== Krueppel-like factor 10 (KLF10), Homo sapiens ==

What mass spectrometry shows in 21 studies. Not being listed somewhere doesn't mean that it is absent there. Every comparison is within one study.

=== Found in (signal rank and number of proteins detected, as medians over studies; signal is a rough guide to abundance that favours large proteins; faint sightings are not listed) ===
• prostate cancer cells; #820 of 2000 (1 study)
• prostate cancer organoids; #4400 of 7100 (1 study)
• PC-3 cells; #5100 of 7700 (2 studies, 4300 to 5900)
• NCI-H660 cells; #6400 of 9500 (1 study)

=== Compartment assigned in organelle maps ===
• nucleus; NCI-H1568 cells, NCI-H1975 cells, NCI-H2009 cells

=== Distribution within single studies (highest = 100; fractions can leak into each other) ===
• P12-ICHIKAWA cells 100, A3 cells 57, TALL-104 cells 53, PEER cells 52, down to TMD5 cells 11

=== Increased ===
• MG132 vs DMSO in cysteine-free medium, in human HEK293T cells: 2.1x (n=4)
• 8 uM Bortezomib (4 h) vs untreated, proliferative cells, in human IMR90 lung fibroblasts: 7.3x (n=4)
• 8 uM Bortezomib (4 h) vs untreated, senescent cells, in human IMR90 lung fibroblasts: 7.6x (n=4)
• passage 0 vs day 17 of differentiation, in human induced pluripotent stem cells differentiated into keratinocytes in culture: quantified only in Passage 0 (n=5)
• CTCF degradation by IAA (24 h) vs untreated, in human SEM B-cell acute lymphoblastic leukemia cells carrying an auxin-inducible degron on CTCF: 1.4x (n=3)
• CTCF degradation by IAA (48 h) vs untreated, in human SEM B-cell acute lymphoblastic leukemia cells carrying an auxin-inducible degron on CTCF: 1.4x (n=3)
• temozolomide for 3 days vs untreated, in human U251 glioblastoma cells under continuous temozolomide treatment: 1.9x (n=5)
• temozolomide for 6 days vs untreated, in human U251 glioblastoma cells under continuous temozolomide treatment: 2.7x (n=5)
• temozolomide for 10 days vs untreated, in human U251 glioblastoma cells under continuous temozolomide treatment: 1.8x (n=5)

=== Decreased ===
• A. baumannii outer membrane vesicles (100 μg/ml, 3 h) vs PBS, in human A549 lung epithelial cells: 1.6x (n=5)
• auxin-induced UPF1 depletion (18 h) vs DMSO, in human HCT116 cells with auxin-inducible degron-tagged UPF1: 1.6x (n=5)
• auxin-induced UPF1 depletion (24 h) vs DMSO, in human HCT116 cells with auxin-inducible degron-tagged UPF1: 1.8x (n=4)
• Inflachromene (5 days) vs untreated, in proliferative early-passage human IMR90 lung fibroblasts: quantified only in untreated (n=3)
• replicative senescent vs proliferative cells, in human IMR90 lung fibroblasts: 2.4x (n=4)
• pitavastatin (24 h) vs DMSO, in LacZ-expressing cells, in chronically BRAF-inhibitor adapted human K029A melanoma cells: 1.3x (n=3)
• WEHI-092 (6 h) vs DMSO, in human MDA-MB-231 breast cancer cells: quantified only in control 6 h (n=5)
• vvDD-IL15 vaccinia virus infection vs mock, in human PANC-1 pancreatic carcinoma cells: 1.6x (n=4)
• vvDD-IL2 vaccinia virus infection vs mock, in human PANC-1 pancreatic carcinoma cells: 1.7x (n=4)
• compound T (48 h) vs DMSO, in human PC3 cells: 3x (n=3)
• 10 µM TBBPS vs DMSO (4 days), in in vitro differentiated human SGBS adipocytes: quantified only in DMSO 4 days (n=4)

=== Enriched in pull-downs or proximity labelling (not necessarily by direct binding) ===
• MAFG miniTurbo pull-down (DMSO) vs NLS-miniTurbo control, in streptavidin pull-downs of biotinylated proteins from human HEK293T cells expressing miniTurbo fusions: quantified only in MAFG DMSO (n=2)
• TurboID-PML wild type vs TurboID alone, in streptavidin pull-downs from human U2OS cell lines stably expressing TurboID constructs: 4.5x (n=3)
• TurboID-PML wild type vs TurboID alone, both with arsenic trioxide, in streptavidin pull-downs from human U2OS cell lines stably expressing TurboID constructs: 2.9x (n=3)

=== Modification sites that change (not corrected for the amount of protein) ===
• S140 phosphorylation (Q13118): vvDD-IL2 vaccinia virus infection vs mock, in human PANC-1 pancreatic carcinoma cells: 2.6x lower (n=4)
• S206 phosphorylation (Q13118): 10% serum (10 min) vs untreated, in human cardiac myocytes (HCM) in culture: 3.7x lower (n=4)
• S206 phosphorylation (Q13118): 10% serum (10 min) vs untreated, in human HaCaT cells: 1.7x lower (n=4)
• S249 phosphorylation (Q13118): 10% serum (10 min) vs untreated, in human cardiac myocytes (HCM) in culture: 3.1x higher (n=4)
• S249 phosphorylation (Q13118): vvDD-IL2 vaccinia virus infection vs mock, in human PANC-1 pancreatic carcinoma cells: 1.7x lower (n=4)
• S249 phosphorylation (Q13118): DYRK1A(WT)-SFB overexpression vs parental, in human RPE-1 retinal pigment epithelial cells: 1.7x lower (n=4)
• S249 phosphorylation (Q13118): kinase-dead DYRK1A(K188R)-SFB vs wild-type DYRK1A-SFB overexpression, in human RPE-1 retinal pigment epithelial cells: 1.8x higher (n=4)
• S351 phosphorylation (Q13118): vvDD-IL2 vaccinia virus infection vs mock, in human PANC-1 pancreatic carcinoma cells: 2.5x lower (n=4)